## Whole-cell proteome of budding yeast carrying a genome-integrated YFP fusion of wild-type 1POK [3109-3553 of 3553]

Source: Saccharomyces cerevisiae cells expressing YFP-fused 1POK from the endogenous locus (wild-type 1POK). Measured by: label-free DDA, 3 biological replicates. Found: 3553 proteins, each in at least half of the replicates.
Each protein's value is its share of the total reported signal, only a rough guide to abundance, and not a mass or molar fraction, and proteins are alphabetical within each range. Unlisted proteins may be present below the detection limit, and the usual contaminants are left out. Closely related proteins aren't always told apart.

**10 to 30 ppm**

| gene name | protein |
| --- | --- |
| ADH2 | Alcohol dehydrogenase 2 |
| ADK2 | GTP:AMP phosphotransferase, mitochondrial |
| AHC2 | ADA histone acetyltransferase complex component 2 |
| AIF1 | Apoptosis-inducing factor 1 |
| AIM14 | Probable metalloreductase AIM14 |
| AIM25 | Altered inheritance rate of mitochondria protein 25 |
| ANB1 | Eukaryotic translation initiation factor 5A-2 |
| APM2 | Adaptin medium chain homolog APM2 |
| APM4 | AP-2 complex subunit mu |
| APQ12 | Nuclear membrane organization protein APQ12 |
| ARK1 | Actin-regulating kinase 1 |
| ATG1 | Serine/threonine-protein kinase ATG1 |
| ATG38 | PtdIns3K complex I subunit atg38 |
| ATP10 | Mitochondrial ATPase complex subunit ATP10 |
| AVT3 | Vacuolar amino acid transporter 3 |
| BBP1 | Spindle pole component BBP1 |
| BCH2 | Protein BCH2 |
| BOL3 | BolA-like protein 3 |
| BRR1 | Pre-mRNA-splicing factor BRR1 |
| BTN2 | Protein BTN2 |
| CBF2 | Centromere DNA-binding protein complex CBF3 subunit A |
| CDC45 | Cell division control protein 45 |
| CEF1 | Pre-mRNA-splicing factor CEF1 |
| COX12 | Cytochrome c oxidase subunit 12, mitochondrial |
| CPD1 | 2',3'-cyclic-nucleotide 3'-phosphodiesterase |
| CRZ1 | Transcriptional regulator CRZ1 |
| CSN9 | COP9 signalosome complex subunit 9 |
| CST26 | 2-acyl-1-lysophosphatidylinositol acyltransferase |
| CTI6 | Histone deacetylase complex subunit CTI6 |
| CTK3 | CTD kinase subunit gamma |
| CTO1 | Cold tolerance protein 1 |
| CTS2 | Sporulation-specific chitinase 2 |
| CWC23 | Pre-mRNA-splicing factor CWC23 |
| DAD1 | DASH complex subunit DAD1 |
| DBF20 | Serine/threonine-protein kinase DBF20 |
| DCG1 | Protein DCG1 |
| DCN1 | Defective in cullin neddylation protein 1 |
| DFG5 | Mannan endo-1,6-alpha-mannosidase DFG5 |
| DIF1 | Damage-regulated import facilitator 1 |
| DIP5 | Dicarboxylic amino acid permease |
| ELO3 | Fatty acid elongase 3 |
| ERG28 | Ergosterol biosynthetic protein 28 |
| ERP3 | Protein ERP3 |
| ERP4 | Protein ERP4 |
| ERP5 | Protein ERP5 |
| FLC3 | Putative flavin carrier protein 3 |
| FMP25 | Protein FMP25, mitochondrial |
| FUN26 | Nucleoside transporter FUN26 |
| GDH3 | NADP-specific glutamate dehydrogenase 2 |
| GEF1 | Anion/proton exchange transporter GEF1 |
| GID7 | GID complex subunit 7 |
| GIP4 | GLC7-interacting protein 4 |
| GLG1 | Glycogenin-1 |
| GLG2 | Glycogenin-2 |
| GTF1 | Glutamyl-tRNA(Gln) amidotransferase subunit F, mitochondrial |
| GUF1 | Translation factor GUF1, mitochondrial |
| GYP6 | GTPase-activating protein GYP6 |
| HAP5 | Transcriptional activator HAP5 |
| HIP1 | Histidine permease |
| HIR2 | Protein HIR2 |
| HIR3 | Histone transcription regulator 3 |
| HOS2 | Probable histone deacetylase HOS2 |
| HRD1 | ERAD-associated E3 ubiquitin-protein ligase HRD1 |
| HRT1 | RING-box protein HRT1 |
| HSK3 | DASH complex subunit HSK3 |
| IGD1 | Inhibitor of glycogen debranching 1 |
| INA22 | Inner membrane assembly complex subunit 22 |
| INM2 | Inositol monophosphatase 2 |
| INO4 | Protein INO4 |
| IRC6 | Increased recombination centers protein 6 |
| ISA2 | Iron-sulfur assembly protein 2 |
| JJJ1 | J protein JJJ1 |
| KIN4 | Serine/threonine-protein kinase KIN4 |
| KSH1 | Protein Kish |
| KTR7 | Probable mannosyltransferase KTR7 |
| LAS21 | GPI ethanolamine phosphate transferase 2 |
| LDH1 | Lipid droplet hydrolase 1 |
| LDO45 | Lipid droplet organization protein LDO45 |
| LIP2 | Octanoyltransferase, mitochondrial |
| LRO1 | Phospholipid:diacylglycerol acyltransferase |
| LSM1 | LSM1-LSM7 complex subunit LSM1 |
| LSM8 | LSM2-LSM8 complex subunit LSM8 |
| LYP1 | Lysine-specific permease |
| MAK11 | Protein MAK11 |
| MBA1 | Inner membrane mitoribosome receptor MBA1, mitochondrial |
| MCM16 | Inner kinetochore subunit MCM16 |
| MDE1 | Methylthioribulose-1-phosphate dehydratase |
| MDS3 | Negative regulator of sporulation MDS3 |
| MET31 | Transcriptional regulator MET31 |
| MET8 | Siroheme biosynthesis protein MET8 |
| MIL1 | Probable lipase MIL1 |
| MPP6 | M-phase phosphoprotein 6 homolog |
| MRH4 | ATP-dependent RNA helicase MRH4, mitochondrial |
| MRPS12 | Small ribosomal subunit protein uS12m |
| MRPS16 | Small ribosomal subunit protein bS16m |
| MRS4 | Mitochondrial RNA-splicing protein MRS4 |
| MSS2 | Protein MSS2, mitochondrial |
| MSY1 | Tyrosine--tRNA ligase, mitochondrial |
| MTQ2 | eRF1 methyltransferase catalytic subunit MTQ2 |
| MTR2 | mRNA transport regulator MTR2 |
| NAT2 | Putative N-terminal acetyltransferase 2 |
| NIT2 | Deaminated glutathione amidase |
| NMA2 | Nicotinamide/nicotinic acid mononucleotide adenylyltransferase 2 |
| ORM1 | Protein ORM1 |
| ORM2 | Protein ORM2 |
| PCL6 | PHO85 cyclin-6 |
| PDE1 | 3',5'-cyclic-nucleotide phosphodiesterase 1 |
| PDR15 | ATP-dependent permease PDR15 |
| PEP8 | Carboxypeptidase Y-deficient protein 8 |
| PLP1 | Phosducin-like protein 1 |
| PMA2 | Plasma membrane ATPase 2 |
| PMC1 | Calcium-transporting ATPase 2 |
| POP3 | Ribonucleases P/MRP protein subunit POP3 |
| POP8 | Ribonucleases P/MRP protein subunit POP8 |
| PPZ2 | Serine/threonine-protein phosphatase PP-Z2 |
| PRM9 | Pheromone-regulated membrane protein 9 |
| PRP46 | Pre-mRNA-splicing factor PRP46 |
| PRP6 | Pre-mRNA-splicing factor 6 |
| PRR1 | Serine/threonine-protein kinase PRR1 |
| PSF3 | DNA replication complex GINS protein PSF3 |
| PSY2 | Serine/threonine-protein phosphatase 4 regulatory subunit 3 |
| PTM1 | Membrane protein PTM1 |
| PUN1 | Protein PUN1 |
| QCR8 | Cytochrome b-c1 complex subunit 8, mitochondrial |
| RAD4 | DNA repair protein RAD4 |
| RAD7 | DNA repair protein RAD7 |
| RCN1 | Calcipressin-like protein |
| REX3 | RNA exonuclease 3 |
| RHB1 | GTP-binding protein RHB1 |
| RNY1 | Ribonuclease T2-like |
| RPS0B | Small ribosomal subunit protein uS2B |
| RRD1 | Serine/threonine-protein phosphatase 2A activator 1 |
| RSA1 | Ribosome assembly 1 protein |
| RTP1 | RNA polymerase II assembly factor RTP1 |
| SAF1 | SCF-associated factor 1 |
| SAM3 | S-adenosylmethionine permease SAM3 |
| SCT1 | Glycerol-3-phosphate O-acyltransferase 1 |
| SEC20 | Protein transport protein SEC20 |
| SED1 | Cell wall protein SED1 |
| SEM1 | 26S proteasome complex subunit SEM1 |
| SIC1 | Protein SIC1 |
| SPC1 | Signal peptidase complex subunit 1 |
| SPC105 | Outer kinetochore KNL1 complex subunit SPC105 |
| SPP1 | COMPASS component SPP1 |
| SPP2 | Pre-mRNA-splicing factor SPP2 |
| SPT20 | SAGA complex subunit SPT20 |
| SRL2 | Protein SRL2 |
| SRO7 | Lethal(2) giant larvae protein homolog SRO7 |
| STB1 | Protein STB1 |
| STE11 | Serine/threonine-protein kinase STE11 |
| SWC7 | SWR1-complex protein 7 |
| SWI4 | Regulatory protein SWI4 |
| SWT1 | Transcriptional protein SWT1 |
| TAT1 | Valine/tyrosine/tryptophan amino-acid permease 1 |
| TAZ1 | Tafazzin |
| TED1 | Protein TED1 |
| TEL2 | Telomere length regulation protein TEL2 |
| TFB5 | General transcription and DNA repair factor IIH subunit TFB5 |
| THP1 | Nuclear mRNA export protein THP1 |
| TIP41 | Type 2A phosphatase activator TIP41 |
| TMA23 | Protein TMA23 |
| TOF2 | Topoisomerase 1-associated factor 2 |
| TRR2 | Thioredoxin reductase 2, mitochondrial |
| TSR3 | 18S rRNA aminocarboxypropyltransferase |
| TVP23 | Golgi apparatus membrane protein TVP23 |
| TY1A-OL | Transposon Ty1-OL Gag polyprotein |
| UBC5 | Ubiquitin-conjugating enzyme E2-16 kDa |
| UIP4 | ULP1-interacting protein 4 |
| UPS1 | Protein UPS1, mitochondrial |
| VPS16 | Vacuolar protein sorting-associated protein 16 |
| VPS33 | Vacuolar protein sorting-associated protein 33 |
| YAH1 | Adrenodoxin homolog, mitochondrial |
| YBL081W | Uncharacterized protein YBL081W |
| YBR062C | Uncharacterized RING finger protein YBR062C |
| YBR071W | Uncharacterized protein YBR071W |
| YBR126W-A | Uncharacterized protein YBR126W-A |
| YBR287W | Uncharacterized transporter YBR287W |
| YCK3 | Casein kinase I homolog 3 |
| YDR109C | D-ribulokinase YDR109C |
| YDR381C-A | Uncharacterized mitochondrial outer membrane protein YDR381C-A |
| YEH2 | Sterol esterase 2 |
| YFH7 | ATP-dependent kinase YFH7 |
| YGR117C | Uncharacterized protein YGR117C |
| YGR127W | Uncharacterized protein YGR127W |
| YGR201C | Putative elongation factor 1 gamma homolog |
| YGR283C | Putative methyltransferase YGR283C |
| YIP5 | Protein YIP5 |
| YJL016W | Uncharacterized protein YJL016W |
| YJL218W | Putative acetyltransferase YJL218W |
| YJU2 | Splicing factor YJU2 |
| YML108W | Uncharacterized protein YML108W |
| YMR102C | WD repeat-containing protein YMR102C |
| YNL011C | Uncharacterized protein YNL011C |
| YPR098C | Uncharacterized mitochondrial outer membrane protein YPR098C |
| YSF3 | RDS3 complex subunit 10 |
| ZRT3 | Zinc-regulated transporter 3 |

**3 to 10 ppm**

| symbol | protein name |
| --- | --- |
| AAC1 | ADP,ATP carrier protein 1 |
| AIM22 | Putative lipoate-protein ligase A |
| AIM39 | Altered inheritance of mitochondria protein 39, mitochondrial |
| ALG11 | GDP-Man:Man(3)GlcNAc(2)-PP-Dol alpha-1,2-mannosyltransferase |
| ALY1 | Arrestin-related trafficking adapter 6 |
| APS1 | AP-1 complex subunit sigma-1 |
| APS2 | AP-2 complex subunit sigma |
| ARG2 | Amino-acid acetyltransferase, mitochondrial |
| ARP1 | Centractin |
| ATG13 | Autophagy-related protein 13 |
| ATG40 | Autophagy-related protein 40 |
| AVT7 | Vacuolar amino acid transporter 7 |
| BRL1 | Nucleus export protein BRL1 |
| BUD31 | Pre-mRNA-splicing factor BUD31 |
| CAC2 | Chromatin assembly factor 1 subunit B |
| CCE1 | Cruciform cutting endonuclease 1, mitochondrial |
| CCW12 | Covalently-linked cell wall protein 12 |
| CCW14 | Covalently-linked cell wall protein 14 |
| CDC26 | Anaphase-promoting complex subunit CDC26 |
| CDD1 | Cytidine deaminase |
| CGR1 | rRNA-processing protein CGR1 |
| CHS6 | Chitin biosynthesis protein CHS6 |
| CIA1 | Cytosolic iron-sulfur protein assembly protein 1 |
| CLF1 | Pre-mRNA-splicing factor CLF1 |
| CMC1 | COX assembly mitochondrial protein |
| CNL1 | Biogenesis of lysosome-related organelles complex 1 subunit CNL1 |
| COT1 | Vacuolar zinc transporter COT1 |
| COX7 | Cytochrome c oxidase subunit 7, mitochondrial |
| CSC1 | Calcium permeable stress-gated cation channel 1 |
| CUP1-1 | Copper metallothionein 1-1 |
| CWC22 | Pre-mRNA-splicing factor CWC22 |
| CYC7 | Cytochrome c isoform 2 |
| DBR1 | Lariat debranching enzyme |
| DGK1 | CTP-dependent diacylglycerol kinase 1 |
| DIG2 | Down-regulator of invasive growth 2 |
| DPP1 | Diacylglycerol pyrophosphate phosphatase 1 |
| DRN1 | CWF19-like protein DRN1 |
| EFM3 | Protein-lysine N-methyltransferase EFM3 |
| ELO1 | Fatty acid elongase 1 |
| ELO2 | Fatty acid elongase 2 |
| EMC3 | ER membrane protein complex subunit 3 |
| ENA1 | Sodium/potassium exporting P-type ATPase 1 |
| ENA2 | Sodium/potassium exporting P-type ATPase 2 |
| ENV7 | Serine/threonine-protein kinase ENV7 |
| ERG24 | Delta(14)-sterol reductase ERG24 |
| ERP6 | Protein ERP6 |
| ERR1 | Enolase-related protein 1 |
| ESA1 | Histone acetyltransferase ESA1 |
| ESC2 | Protein ESC2 |
| EXG2 | Glucan 1,3-beta-glucosidase 2 |
| FAR11 | Factor arrest protein 11 |
| FLC2 | Flavin carrier protein 2 |
| FPS1 | Glycerol uptake/efflux facilitator protein |
| FRK1 | Fatty acyl-CoA synthetase and RNA processing-associated kinase 1 |
| FUB1 | Silencing boundary-establishment protein FUB1 |
| GRC3 | Polynucleotide 5'-hydroxyl-kinase GRC3 |
| GSC2 | 1,3-beta-glucan synthase component GSC2 |
| GUP1 | Membrane-bound O-acyltransferase GUP1 |
| GYP8 | GTPase-activating protein GYP8 |
| GZF3 | Protein GZF3 |
| HEM25 | Mitochondrial glycine transporter |
| HST1 | NAD-dependent protein deacetylase HST1 |
| HTB2 | Histone H2B.2 |
| HUA1 | Proline-rich protein HUA1 |
| HUA2 | Protein HUA2 |
| HXT7 | High-affinity hexose transporter HXT7 |
| IDP3 | Isocitrate dehydrogenase [NADP] |
| ILM1 | Protein ILM1 |
| IPI1 | Pre-rRNA-processing protein IPI1 |
| ISM1 | Isoleucine--tRNA ligase, mitochondrial |
| ISU1 | Iron sulfur cluster assembly protein 1, mitochondrial |
| ISY1 | Pre-mRNA-splicing factor ISY1 |
| JJJ3 | Diphthamide biosynthesis protein 4 |
| KRE28 | Outer kinetochore KNL1 complex subunit KRE28 |
| KTD1 | Protein-toxin resistance protein KTD1 |
| LOT5 | Protein LOT5 |
| LSM3 | LSM complex subunit LSM3 |
| LST8 | Target of rapamycin complex subunit LST8 |
| MAK31 | N-alpha-acetyltransferase 38, NatC auxiliary subunit |
| MATALPHA1 | Mating-type protein ALPHA1 |
| MATALPHA2 | Mating-type protein ALPHA2 |
| MDJ2 | Mitochondrial DnaJ homolog 2 |
| MDM12 | Mitochondrial distribution and morphology protein 12 |
| MDM35 | Mitochondrial distribution and morphology protein 35 |
| MGA2 | Protein MGA2 |
| MGL2 | Monoacylglycerol lipase |
| MIX14 | Mitochondrial intermembrane space cysteine motif-containing protein MIX14 |
| MKK2 | MAP kinase kinase MKK2/SSP33 |
| MMM1 | Maintenance of mitochondrial morphology protein 1 |
| MNR2 | Manganese resistance protein MNR2 |
| MNT2 | Alpha-1,3-mannosyltransferase MNT2 |
| MRP10 | Small ribosomal subunit protein mS37 |
| MRPL22 | Large ribosomal subunit protein uL22m |
| MRPL32 | Large ribosomal subunit protein bL32m |
| MRPL39 | Large ribosomal subunit protein bL33m |
| MRPL9 | Large ribosomal subunit protein uL3m |
| MSL1 | U2 small nuclear ribonucleoprotein B'' |
| MSS18 | Protein MSS18 |
| MUP1 | High-affinity methionine permease |
| NCS6 | Cytoplasmic tRNA 2-thiolation protein 1 |
| NIS1 | Protein NIS1 |
| NSE1 | Non-structural maintenance of chromosomes element 1 |
| OCA5 | Oxidant-induced cell-cycle arrest protein 5 |
| ORC4 | Origin recognition complex subunit 4 |
| OXR1 | Oxidation resistance protein 1 |
| PCL8 | PHO85 cyclin-8 |
| PDR1 | Transcription factor PDR1 |
| PDR10 | ATP-dependent permease PDR10 |
| PEX22 | Peroxisome assembly protein 22 |
| PEX3 | Peroxisomal biogenesis factor 3 |
| PFA4 | Palmitoyltransferase PFA4 |
| PGA1 | GPI mannosyltransferase 2 subunit PGA1 |
| PHM8 | Phosphate metabolism protein 8 |
| PHS1 | Very-long-chain (3R)-3-hydroxyacyl-CoA dehydratase PHS1 |
| PKH1 | Serine/threonine-protein kinase PKH1 |
| PMT3 | Dolichyl-phosphate-mannose--protein mannosyltransferase 3 |
| POM33 | Pore membrane protein of 33 kDa |
| POR2 | Non-selective voltage-gated ion channel 2 |
| PPG1 | Serine/threonine-protein phosphatase PP2A-like PPG1 |
| PRM5 | Pheromone-regulated membrane protein 5 |
| PSF2 | DNA replication complex GINS protein PSF2 |
| PSH1 | RING finger protein PSH1 |
| QCR6 | Cytochrome b-c1 complex subunit 6, mitochondrial |
| QDR2 | Quinidine resistance protein 2 |
| RAX1 | Bud site selection protein RAX1 |
| RCR1 | Protein RCR1 |
| RDS3 | Pre-mRNA-splicing factor RDS3 |
| RGA1 | Rho-type GTPase-activating protein 1 |
| RGI1 | Respiratory growth induced protein 1 |
| RGP1 | Guanine nucleotide exchange factor subunit RGP1 |
| RHO4 | GTP-binding protein RHO4 |
| RKM5 | Ribosomal lysine N-methyltransferase 5 |
| RMD1 | Sporulation protein RMD1 |
| RNH1 | Ribonuclease H |
| RNR3 | Ribonucleoside-diphosphate reductase large chain 2 |
| RPL13A | Large ribosomal subunit protein eL13A |
| RPL15B | Large ribosomal subunit protein eL15B |
| RPL37B | Large ribosomal subunit protein eL37B |
| RPL40A | Ubiquitin-ribosomal protein eL40A fusion protein |
| RPN14 | 26S proteasome regulatory subunit RPN14 |
| RPS0A | Small ribosomal subunit protein uS2A |
| RRT14 | Regulator of rDNA transcription protein 14 |
| RRT2 | Diphthine methyltransferase |
| SAD1 | Pre-mRNA-splicing factor SAD1 |
| SAY1 | Steryl acetyl hydrolase 1 |
| SBH2 | Protein transport protein SBH2 |
| SCM4 | Protein SCM4 |
| SDH3 | Succinate dehydrogenase [ubiquinone] cytochrome b subunit, mitochondrial |
| SDH6 | Succinate dehydrogenase assembly factor 1, mitochondrial |
| SFP1 | Transcription factor SFP1 |
| SHG1 | COMPASS component SHG1 |
| SHR3 | Secretory component protein SHR3 |
| SIM1 | Probable secreted beta-glucosidase SIM1 |
| SIP2 | SNF1 protein kinase subunit beta-2 |
| SKN1 | Beta-glucan synthesis-associated protein SKN1 |
| SLO1 | SCOCO-like protein 1 |
| SNA3 | Protein SNA3 |
| SND1 | SRP-independent targeting protein 1 |
| SNF11 | Transcription regulatory protein SNF11 |
| SNM1 | Ribonuclease MRP protein subunit SNM1 |
| SNU56 | 56 kDa U1 small nuclear ribonucleoprotein component |
| SNZ3 | Probable pyridoxal 5'-phosphate synthase subunit SNZ3 |
| SPO24 | Sporulation protein 24 |
| SSF1 | Ribosome biogenesis protein SSF1 |
| SSF2 | Ribosome biogenesis protein SSF2 |
| SSK1 | Osmolarity two-component system protein SSK1 |
| SUN4 | Probable secreted beta-glucosidase SUN4 |
| SWI5 | Transcriptional factor SWI5 |
| SYC1 | Protein SYC1 |
| SYF1 | Pre-mRNA-splicing factor SYF1 |
| TDA5 | Uncharacterized oxidoreductase TDA5 |
| TFB4 | General transcription and DNA repair factor IIH subunit TFB4 |
| THG1 | tRNA(His) guanylyltransferase |
| THI3 | Thiamine metabolism regulatory protein THI3 |
| THP3 | Protein THP3 |
| TMA10 | Translation machinery-associated protein 10 |
| TMN2 | Transmembrane 9 superfamily member 2 |
| TPO2 | Polyamine transporter 2 |
| TRM12 | tRNA wybutosine-synthesizing protein 2 |
| TRS20 | Trafficking protein particle complex subunit 20 |
| TVP38 | Golgi apparatus membrane protein TVP38 |
| TY1A-DR2 | Transposon Ty1-DR2 Gag polyprotein |
| TY1A-DR3 | Transposon Ty1-DR3 Gag polyprotein |
| TY1A-MR1 | Transposon Ty1-MR1 Gag polyprotein |
| TY1B-JR2 | Transposon Ty1-JR2 Gag-Pol polyprotein |
| TY1B-LR3 | Transposon Ty1-LR3 Gag-Pol polyprotein |
| TY1B-MR1 | Transposon Ty1-MR1 Gag-Pol polyprotein |
| TY2A-C | Transposon Ty2-C Gag polyprotein |
| UBP8 | Ubiquitin carboxyl-terminal hydrolase 8 |
| UBX3 | UBX domain-containing protein 3 |
| UIP3 | ULP1-interacting protein 3 |
| VID28 | GID complex subunit 5 |
| VPS20 | Vacuolar protein sorting-associated protein 20 |
| XDJ1 | DnaJ protein homolog XDJ1 |
| YAK1 | Dual specificity protein kinase YAK1 |
| YAP1801 | Clathrin coat assembly protein AP180A |
| YBL086C | Uncharacterized protein YBL086C |
| YBR096W | Probable thioesterase YBR096W |
| YCL042W | Putative uncharacterized protein YCL042W |
| YDL157C | Uncharacterized protein YDL157C, mitochondrial |
| YDR476C | Uncharacterized protein YDR476C |
| YGL185C | Putative 2-hydroxyacid dehydrogenase YGL185C |
| YGR122W | Uncharacterized protein YGR122W |
| YJR149W | Putative nitronate monooxygenase |
| YKL023C-A | Uncharacterized protein YKL023C-A |
| YKL075C | Uncharacterized protein YKL075C |
| YKR078W | Uncharacterized protein YKR078W |
| YKR104W | Putative uncharacterized protein YKR104W |
| YLL032C | KH domain-containing protein YLL032C |
| YLR352W | F-box protein YLR352W |
| YLR460C | Uncharacterized protein YLR460C |
| YML131W | Uncharacterized membrane protein YML131W |
| YMR160W | Uncharacterized protein YMR160W |
| YNR040W | Uncharacterized protein YNR040W |
| YOS1 | Protein transport protein YOS1 |
| YPK9 | Vacuolar cation-transporting ATPase YPK9 |
| YPL108W | Uncharacterized protein YPL108W |
| YPQ1 | Vacuolar lysine transporter YPQ1 |
| YPR114W | Uncharacterized TLC domain-containing protein YPR114W |
| YPS1 | Aspartic proteinase 3 |
| YPS7 | Aspartic proteinase yapsin-7 |
| YRO2 | Protein YRO2 |
| YSC84 | Protein YSC84 |
| YVC1 | Calcium channel YVC1 |

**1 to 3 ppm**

| gene | description |
| --- | --- |
| ACS1 | Acetyl-coenzyme A synthetase 1 |
| AGX1 | Alanine--glyoxylate aminotransferase 1 |
| BDH2 | Probable diacetyl reductase [(R)-acetoin forming] 2 |
| COS9 | Protein COS9 |
| CUS2 | Cold sensitive U2 snRNA suppressor 2 |
| EPT1 | Choline/ethanolaminephosphotransferase 1 |
| FAR7 | Factor arrest protein 7 |
| FLC1 | Flavin carrier protein 1 |
| HTB1 | Histone H2B.1 |
| LAC1 | Ceramide synthase LAC1 |
| LCB3 | Dihydrosphingosine 1-phosphate phosphatase LCB3 |
| MLS1 | Malate synthase 1 |
| MTC3 | Maintenance of telomere capping protein 3, mitochondrial |
| NBL1 | N-terminal-borealin-like protein |
| NUR1 | Nuclear rim protein 1 |
| PET18 | Protein PET18 |
| RME1 | Zinc finger protein RME1 |
| SNF8 | Vacuolar-sorting protein SNF8 |
| SPS100 | Sporulation-specific wall maturation protein |
| YIP4 | Protein YIP4 |
| YNL046W | Uncharacterized endoplasmic reticulum membrane protein YNL046W |
| YRF1-3 | Y' element ATP-dependent helicase protein 1 copy 3 |

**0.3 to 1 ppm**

| symbol | protein name |
| --- | --- |
| HXT6 | High-affinity hexose transporter HXT6 |
| TEC1 | Ty transcription activator TEC1 |
| YOR097C | Uncharacterized protein YOR097C |